Fam167b (Protein FAM167B), Mus musculus

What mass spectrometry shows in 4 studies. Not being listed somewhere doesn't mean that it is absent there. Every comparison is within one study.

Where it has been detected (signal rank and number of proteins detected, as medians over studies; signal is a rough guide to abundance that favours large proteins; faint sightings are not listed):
* NIH-3T3 cells  #3000 of 5700 (1 study)
* glomerulus  #3600 of 7400 (2 studies, 1600 to 5600)
* liver sinusoidal endothelial cells  #4100 of 6500 (1 study)
* kidney glomerulus  #5800 of 8800 (1 study)